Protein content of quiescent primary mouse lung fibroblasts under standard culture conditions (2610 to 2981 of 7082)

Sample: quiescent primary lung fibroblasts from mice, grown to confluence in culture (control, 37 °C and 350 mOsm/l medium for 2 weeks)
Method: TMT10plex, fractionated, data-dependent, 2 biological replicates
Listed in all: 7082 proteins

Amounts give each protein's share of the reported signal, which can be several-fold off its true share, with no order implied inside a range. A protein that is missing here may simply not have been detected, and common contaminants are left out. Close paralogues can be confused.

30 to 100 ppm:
Acap2, Arf-GAP with coiled-coil, ANK repeat and PH domain-containing protein 2
Acp1, Low molecular weight phosphotyrosine protein phosphatase
Acsf3, Malonate--CoA ligase ACSF3, mitochondrial
Adam17, Disintegrin and metalloproteinase domain-containing protein 17
Adamts5, A disintegrin and metalloproteinase with thrombospondin motifs 5
Add1, Alpha-adducin
Adnp, Activity-dependent neuroprotector homeobox protein
Adrm1, Proteasomal ubiquitin receptor ADRM1
Afap1, Actin filament-associated protein 1
Aga, N(4)-(beta-N-acetylglucosaminyl)-L-asparaginase
Agpat3, 1-acyl-sn-glycerol-3-phosphate acyltransferase gamma
Aifm2, Ferroptosis suppressor protein 1
Aldh5a1, Succinate-semialdehyde dehydrogenase, mitochondrial
Alkbh3, Alpha-ketoglutarate-dependent dioxygenase alkB homolog 3
Alkbh5, RNA demethylase ALKBH5
Angptl4, Angiopoietin-related protein 4
Anp32b, Acidic leucine-rich nuclear phosphoprotein 32 family member B
Appl1, DCC-interacting protein 13-alpha
Arfgap2, ADP-ribosylation factor GTPase-activating protein 2
Arfgef1, Brefeldin A-inhibited guanine nucleotide-exchange protein 1
Arhgap35, Rho GTPase-activating protein 35
Arhgef12, Rho guanine nucleotide exchange factor 12
Arid1a, AT-rich interactive domain-containing protein 1A
Armc10, Armadillo repeat-containing protein 10
Arpin, Arpin
Arsb, Arylsulfatase B
Ascc2, Activating signal cointegrator 1 complex subunit 2
Atp11a, Phospholipid-transporting ATPase IH
Atp5f1d, ATP synthase F(1) complex subunit delta, mitochondrial
Atp5f1e, ATP synthase F(1) complex subunit epsilon, mitochondrial
Atp6v0a2, V-type proton ATPase 116 kDa subunit a 2
Atp6v1f, V-type proton ATPase subunit F
Atrx, Transcriptional regulator ATRX
Babam1, BRISC and BRCA1-A complex member 1
Bag1, BAG family molecular chaperone regulator 1
Bckdha, 2-oxoisovalerate dehydrogenase subunit alpha, mitochondrial
Bles03, UPF0696 protein C11orf68 homolog
Bloc1s1, Biogenesis of lysosome-related organelles complex 1 subunit 1
Bud31, Protein BUD31 homolog
Carhsp1, Calcium-regulated heat stable protein 1
Carmil1, F-actin-uncapping protein LRRC16A
Casp12, Caspase-12
Cbr4, 3-oxoacyl-[acyl-carrier-protein] reductase
Ccdc186, Coiled-coil domain-containing protein 186
Ccdc43, Coiled-coil domain-containing protein 43
Cd44, CD44 antigen
Cda, Cytidine deaminase
Cdk6, Cyclin-dependent kinase 6
Cep170b, Centrosomal protein of 170 kDa protein B
Cers2, Ceramide synthase 2
Chchd3, MICOS complex subunit Mic19
Chchd6, MICOS complex subunit Mic25
Chd2, Chromodomain-helicase-DNA-binding protein 2
Chmp2a, Charged multivesicular body protein 2a
Chmp2b, Charged multivesicular body protein 2b
Chmp5, Charged multivesicular body protein 5
Chmp7, Charged multivesicular body protein 7
Chpf2, Hexosyltransferase
Cisd1, CDGSH iron-sulfur domain-containing protein 1
Cisd2, CDGSH iron-sulfur domain-containing protein 2
Clasp2, CLIP-associating protein 2
Cln5, Bis(monoacylglycero)phosphate synthase CLN5
Clpb, Mitochondrial disaggregase
Cnksr3, Connector enhancer of kinase suppressor of ras 3
Cnot9, CCR4-NOT transcription complex subunit 9
Coa7, Cytochrome c oxidase assembly factor 7
Commd10, COMM domain-containing protein 10
Commd8, COMM domain-containing protein 8
Commd9, COMM domain-containing protein 9
Cops8, COP9 signalosome complex subunit 8
COX2, Cytochrome c oxidase subunit 2
Cox7a2, Cytochrome c oxidase subunit 7A2, mitochondrial
Cpsf1, Cleavage and polyadenylation specificity factor subunit 1
Creg1, Protein CREG1
Crip1, Cysteine-rich protein 1
Csad, Cysteine sulfinic acid decarboxylase
Csnk1e, Casein kinase I isoform epsilon
Ctc1, CST complex subunit CTC1
Cuta, Protein CutA
Cyp2s1, Cytochrome P450 2S1
Cyp39a1, 24-hydroxycholesterol 7-alpha-hydroxylase
Daam1, Disheveled-associated activator of morphogenesis 1
Dars2, Aspartate--tRNA ligase, mitochondrial
Dcaf7, DDB1- and CUL4-associated factor 7
Ddx18, ATP-dependent RNA helicase DDX18
Ddx39a, ATP-dependent RNA helicase DDX39A
Derl1, Derlin-1
Dhodh, Dihydroorotate dehydrogenase (quinone), mitochondrial
Dhps, Deoxyhypusine synthase
Dhx36, ATP-dependent DNA/RNA helicase DHX36
Dnajb6, DnaJ homolog subfamily B member 6
Dnajc11, DnaJ homolog subfamily C member 11
Dnajc19, Mitochondrial import inner membrane translocase subunit TIM14
Dnajc5, DnaJ homolog subfamily C member 5
Dnttip2, Deoxynucleotidyltransferase terminal-interacting protein 2
Dohh, Deoxyhypusine hydroxylase
Dtd2, D-aminoacyl-tRNA deacylase 2
Dtnb, Dystrobrevin beta
Dtymk, Thymidylate kinase
Edf1, Endothelial differentiation-related factor 1
Ehbp1, EH domain-binding protein 1
Ehd3, EH domain-containing protein 3
Ehmt1, Histone-lysine N-methyltransferase EHMT1
Eif3k, Eukaryotic translation initiation factor 3 subunit K
Eif4e2, Eukaryotic translation initiation factor 4E type 2
Emb, Embigin
Eml4, Echinoderm microtubule-associated protein-like 4
Enoph1, Enolase-phosphatase E1
Eogt, EGF domain-specific O-linked N-acetylglucosamine transferase
Ephb2, Ephrin type-B receptor 2
Ephb3, Ephrin type-B receptor 3
Ergic3, Endoplasmic reticulum-Golgi intermediate compartment protein 3
Eri1, 3'-5' exoribonuclease 1
Eri3, ERI1 exoribonuclease 3
Fabp4, Fatty acid-binding protein, adipocyte
Faf1, FAS-associated factor 1
Fam107b, Protein FAM107B
Fam110c, Protein FAM110C
Fam136a, Protein FAM136A
Fam98a, Protein FAM98A
Fgd3, FYVE, RhoGEF and PH domain-containing protein 3
Fis1, Mitochondrial fission 1 protein
Flad1, FAD synthase
Fuca2, Plasma alpha-L-fucosidase
Galc, Galactocerebrosidase
Gatad2b, Transcriptional repressor p66-beta
Gcdh, Glutaryl-CoA dehydrogenase, mitochondrial
Gdpd1, Lysophospholipase D GDPD1
Gga1, ADP-ribosylation factor-binding protein GGA1
Gipc1, PDZ domain-containing protein GIPC1
Glce, D-glucuronyl C5-epimerase
Glrx, Glutaredoxin-1
Gnaq, Guanine nucleotide-binding protein G(q) subunit alpha
Gne, Bifunctional UDP-N-acetylglucosamine 2-epimerase/N-acetylmannosamine kinase
Gosr2, Golgi SNAP receptor complex member 2
Gpx8, Probable glutathione peroxidase 8
Grwd1, Glutamate-rich WD repeat-containing protein 1
Gsta3, Glutathione S-transferase A3
Gtf3c1, General transcription factor 3C polypeptide 1
H1-2, Histone H1.2
H1-5, Histone H1.5
H2-D1, H-2 class I histocompatibility antigen, D-B alpha chain
Hint1, Adenosine 5'-monophosphoramidase HINT1
Hmgb2, High mobility group protein B2
Htatip2, Protein HTATIP2
Htra2, Serine protease HTRA2, mitochondrial
Ifi35, Interferon-induced 35 kDa protein homolog
Igf1r, Insulin-like growth factor 1 receptor
Igf2, Insulin-like growth factor 2
Ints3, Integrator complex subunit 3
Irf2bpl, Probable E3 ubiquitin-protein ligase IRF2BPL
Isca2, Iron-sulfur cluster assembly 2 homolog, mitochondrial
Isoc1, Isochorismatase domain-containing protein 1
Itga6, Integrin alpha-6
Itm2b, Integral membrane protein 2B
Jpt1, Jupiter microtubule associated homolog 1
Kdm1a, Lysine-specific histone demethylase 1A
Kif21b, Kinesin-like protein KIF21B
Kirrel1, Kin of IRRE-like protein 1
Kpna2, Importin subunit alpha-1
Kpna3, Importin subunit alpha-4
Lamtor2, Ragulator complex protein LAMTOR2
Lancl1, Glutathione S-transferase LANCL1
Larp4, La-related protein 4
Larp7, La-related protein 7
Las1l, Ribosomal biogenesis protein LAS1L
Ldhd, Probable D-lactate dehydrogenase, mitochondrial
Lias, Lipoyl synthase, mitochondrial
Lmbrd2, G-protein coupled receptor-associated protein LMBRD2
Lrrc57, Leucine-rich repeat-containing protein 57
Lsm5, U6 snRNA-associated Sm-like protein LSm5
Lsm7, U6 snRNA-associated Sm-like protein LSm7
Lypla1, Acyl-protein thioesterase 1
Lypla2, Acyl-protein thioesterase 2
Lyst, Lysosomal-trafficking regulator
M6pr, Cation-dependent mannose-6-phosphate receptor
Maob, Amine oxidase [flavin-containing] B
Map7d1, MAP7 domain-containing protein 1
Mast4, Microtubule-associated serine/threonine-protein kinase 4
Mbd2, Methyl-CpG-binding domain protein 2
Mfsd10, Major facilitator superfamily domain-containing protein 10
Minpp1, Multiple inositol polyphosphate phosphatase 1
Mmp10, Stromelysin-2
Mocs1, Molybdenum cofactor biosynthesis protein 1
Mpi, Mannose-6-phosphate isomerase
Mpp1, 55 kDa erythrocyte membrane protein
Mrpl28, Large ribosomal subunit protein bL28m
Mrpl39, Large ribosomal subunit protein mL39
Mrpl41, Large ribosomal subunit protein mL41
Mrpl47, Large ribosomal subunit protein uL29m
Mrps30, Large ribosomal subunit protein mL65
Msh6, DNA mismatch repair protein Msh6
Msi2, RNA-binding protein Musashi homolog 2
Msto1, Protein misato homolog 1
Mtch2, Mitochondrial carrier homolog 2
Mtmr10, Myotubularin-related protein 10
Mtss1, Protein MTSS 1
Naa12, N-terminal amino-acid N(alpha)-acetyltransferase NatA
Nbea, Neurobeachin
Ncapd2, Condensin complex subunit 1
Ncln, BOS complex subunit NCLN
Ndufa13, NADH dehydrogenase [ubiquinone] 1 alpha subcomplex subunit 13
Ndufaf2, NADH dehydrogenase [ubiquinone] 1 alpha subcomplex assembly factor 2
Ndufs4, NADH dehydrogenase [ubiquinone] iron-sulfur protein 4, mitochondrial
Ndufs6, NADH dehydrogenase [ubiquinone] iron-sulfur protein 6, mitochondrial
Necap2, Adaptin ear-binding coat-associated protein 2
Nfib, Nuclear factor 1 B-type
Nfkb2, Nuclear factor NF-kappa-B p100 subunit
Nifk, MKI67 FHA domain-interacting nucleolar phosphoprotein
Nipsnap3b, Protein NipSnap homolog 3B
Npl, N-acetylneuraminate lyase
Nt5c3b, 7-methylguanosine phosphate-specific 5'-nucleotidase
Nudt2, Bis(5'-nucleosyl)-tetraphosphatase [asymmetrical]
Numbl, Numb-like protein
Nup35, Nucleoporin NUP35
Ocrl, Inositol polyphosphate 5-phosphatase OCRL
Osbpl9, Oxysterol-binding protein-related protein 9
Otud4, OTU domain-containing protein 4
Oxnad1, Oxidoreductase NAD-binding domain-containing protein 1
Oxsm, 3-oxoacyl-[acyl-carrier-protein] synthase, mitochondrial
Pacs1, Phosphofurin acidic cluster sorting protein 1
Pacs2, Phosphofurin acidic cluster sorting protein 2
Pals1, Protein PALS1
Pcyt2, Ethanolamine-phosphate cytidylyltransferase
Pde12, 2',5'-phosphodiesterase 12
Pdpk1, 3-phosphoinositide-dependent protein kinase 1
Pdxp, Chronophin
Pelo, Protein pelota homolog
Pgghg, Protein-glucosylgalactosylhydroxylysine glucosidase
Phactr4, Phosphatase and actin regulator 4
Phykpl, 5-phosphohydroxy-L-lysine phospho-lyase
Pi4ka, Phosphatidylinositol 4-kinase alpha
Pigt, GPI-anchor transamidase component PIGT
Pih1d1, PIH1 domain-containing protein 1
Pik3cb, Phosphatidylinositol 4,5-bisphosphate 3-kinase catalytic subunit beta isoform
Pik3r1, Phosphatidylinositol 3-kinase regulatory subunit alpha
Plat, Tissue-type plasminogen activator
Plxdc2, Plexin domain-containing protein 2
Poldip2, Polymerase delta-interacting protein 2
Poldip3, Polymerase delta-interacting protein 3
Ppat, Amidophosphoribosyltransferase
Ppih, Peptidyl-prolyl cis-trans isomerase H
Ppip5k2, Inositol hexakisphosphate and diphosphoinositol-pentakisphosphate kinase
Ppp1r10, Serine/threonine-protein phosphatase 1 regulatory subunit 10
Ppp1r2, Protein phosphatase inhibitor 2
Ppp1r9b, Neurabin-2
Pqbp1, Polyglutamine-binding protein 1
Prpf38b, Pre-mRNA-splicing factor 38B
Prpsap2, Phosphoribosyl pyrophosphate synthase-associated protein 2
Prxl2a, Peroxiredoxin-like 2A
Psme3, Proteasome activator complex subunit 3
Psmg1, Proteasome assembly chaperone 1
Pstpip1, Proline-serine-threonine phosphatase-interacting protein 1
Ptcd3, Small ribosomal subunit protein mS39
Pter, N-acetyltaurine hydrolase
Ptgr3, Prostaglandin reductase-3
Pwp2, Periodic tryptophan protein 2 homolog
Pycr3, Pyrroline-5-carboxylate reductase 3
Rab31, Ras-related protein Rab-31
Rab8a, Ras-related protein Rab-8A
Rad21, Double-strand-break repair protein rad21 homolog
Ranbp9, Ran-binding protein 9
Rap2a, Ras-related protein Rap-2a
Rbm17, Splicing factor 45
Rbm19, Probable RNA-binding protein 19
Rbm22, Pre-mRNA-splicing factor RBM22
Rbms1, RRM domain-containing protein
Rbms2, RNA-binding motif, single-stranded-interacting protein 2
Rbpms, RNA-binding protein with multiple splicing
Rer1, Protein RER1
Rgs10, Regulator of G-protein signaling 10
Rhoc, Rho-related GTP-binding protein RhoC
Ric8a, Chaperone Ric-8A
Rin1, Ras and Rab interactor 1
Rnps1, RNA-binding protein with serine-rich domain 1
Rpe, Ribulose-phosphate 3-epimerase
Rpl14, Large ribosomal subunit protein eL14
Rpl28, Large ribosomal subunit protein eL28
Rpl35, Large ribosomal subunit protein uL29
Rpl35a, Large ribosomal subunit protein eL33
Rps23, Small ribosomal subunit protein uS12
Rtf1, RNA polymerase-associated protein RTF1 homolog
Saal1, Protein SAAL1
Sacs, Sacsin
Scaf11, SR-related CTD-associated factor 11
Scly, Selenocysteine lyase
Scyl2, SCY1-like protein 2
Sdr39u1, Epimerase family protein SDR39U1
Sec11a, Signal peptidase complex catalytic subunit SEC11A
Sec61b, Protein transport protein Sec61 subunit beta
Sema3f, Semaphorin-3F
Septin10, Septin-10
Serhl, Serine hydrolase-like protein
Setd7, Histone-lysine N-methyltransferase SETD7
Sf3b4, Splicing factor 3B subunit 4
Sfrp1, Secreted frizzled-related protein 1
Sgcd, Delta-sarcoglycan
Shoc2, Leucine-rich repeat protein SHOC-2
Slc12a7, Solute carrier family 12 member 7
Slc12a9, Solute carrier family 12 member 9
Slc25a15, Mitochondrial ornithine transporter 1
Slc27a1, Long-chain fatty acid transport protein 1
Slc44a2, Choline transporter-like protein
Sltm, SAFB-like transcription modulator
Smpdl3b, Acid sphingomyelinase-like phosphodiesterase 3b
Snf8, Vacuolar-sorting protein SNF8
Snrnp27, U4/U6.U5 small nuclear ribonucleoprotein 27 kDa protein
Snrpe, Small nuclear ribonucleoprotein E
Sod1, Superoxide dismutase [Cu-Zn]
Sorcs2, VPS10 domain-containing receptor SorCS2
Speg, Striated muscle-specific serine/threonine-protein kinase
Spryd4, SPRY domain-containing protein 4
Sqstm1, Sequestosome-1
Srsf2, Serine/arginine-rich splicing factor 2
Srsf6, Serine/arginine-rich splicing factor 6
Ssu72, RNA polymerase II subunit A C-terminal domain phosphatase SSU72
Stat1, Signal transducer and activator of transcription 1
Steap4, Metalloreductase STEAP4
Strbp, Spermatid perinuclear RNA-binding protein
Syne1, Nesprin-1
Synrg, Synergin gamma
Tacc2, Transforming, acidic coiled-coil containing protein 2
Tbc1d2b, TBC1 domain family member 2B
Tbcb, Tubulin-folding cofactor B
Tbl3, Transducin beta-like protein 3
Tcirg1, V-type proton ATPase subunit a
Tgfb1i1, Transforming growth factor beta-1-induced transcript 1 protein
Timm9, Mitochondrial import inner membrane translocase subunit Tim9
Tma16, Translation machinery-associated protein 16
Tmed3, Transmembrane emp24 domain-containing protein 3
Tmem109, Voltage-gated monoatomic cation channel TMEM109
Tmem245, Transmembrane protein 245
Tmem63a, Mechanosensitive cation channel TMEM63A
Tmem87a, Transmembrane protein 87A
Tmx2, Thioredoxin-related transmembrane protein 2
Tnpo2, Transportin-2
Tomm22, Mitochondrial import receptor subunit TOM22 homolog
Top3b, DNA topoisomerase 3-beta-1
Tra2a, Transformer-2 protein homolog alpha
Trappc8, Trafficking protein particle complex 8
Trim32, E3 ubiquitin-protein ligase TRIM32
Tsc22d4, TSC22 domain family protein 4
Ttc38, Tetratricopeptide repeat protein 38
Ttc39b, Tetratricopeptide repeat protein 39B
Tusc3, Dolichyl-diphosphooligosaccharide--protein glycosyltransferase subunit TUSC3
Txlng, Gamma-taxilin
Txndc17, Thioredoxin domain-containing protein 17
Txnrd3, Thioredoxin reductase 3
Uba5, Ubiquitin-like modifier-activating enzyme 5
Ube2d3, Ubiquitin-conjugating enzyme E2 D3
Ube2h, Ubiquitin-conjugating enzyme E2 H
Ube2r2, Ubiquitin-conjugating enzyme E2 R2
Ube2z, Ubiquitin-conjugating enzyme E2 Z
Ubl4a, Ubiquitin-like protein 4A
Ubqln2, Ubiquilin-2
Ubxn1, UBX domain-containing protein 1
Ubxn4, UBX domain-containing protein 4
Uckl1, Uridine-cytidine kinase-like 1
Ufc1, Ubiquitin-fold modifier-conjugating enzyme 1
Uqcrq, Cytochrome b-c1 complex subunit 8
Vill, Villin-like protein
Vps50, Syndetin
Wdfy3, WD repeat and FYVE domain-containing protein 3
Wdr12, Ribosome biogenesis protein WDR12
Wdr77, Methylosome protein WDR77
Wls, Protein wntless homolog
Wnt5a, Protein Wnt-5a
Xrcc1, DNA repair protein XRCC1
Zdhhc20, Palmitoyltransferase ZDHHC20
Znf326, DBIRD complex subunit ZNF326
Znf598, E3 ubiquitin-protein ligase ZNF598
Zw10, Centromere/kinetochore protein zw10 homolog